**PF3D7_1409600 – Phosphoglycerate mutase in Plasmodium falciparum [Q8ILZ9]**

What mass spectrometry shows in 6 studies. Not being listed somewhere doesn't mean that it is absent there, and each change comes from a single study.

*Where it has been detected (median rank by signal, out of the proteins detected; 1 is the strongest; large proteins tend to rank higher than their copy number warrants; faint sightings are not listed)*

* cultured cells (Plasmodium falciparum with Homo sapiens)	no. 880 of 2500 (1 study)
* gametocytes	no. 1300 of 4300 (1 study)
* cultured cells	no. 1400 of 3800 (2 studies, 1100 to 1700)
* asexual blood stage (Plasmodium falciparum with Homo sapiens)	no. 2000 of 5900 (1 study)

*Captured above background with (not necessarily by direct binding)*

* streptavidin pull-downs from Plasmodium falciparum 3D7 blood-stage parasites expressing 2xFKBP-PfVAP and FRB-miniTurbo; rapalog-induced miniTurbo recruitment to PfVAP vs no rapalog: 3.6× (n=3)
* anti-GFP immunoprecipitates from soluble extracts of Plasmodium falciparum 3D7 late trophozoites and schizonts; GEXP15-HA-GFP IP vs parental strain IP: 3.8× (n=3)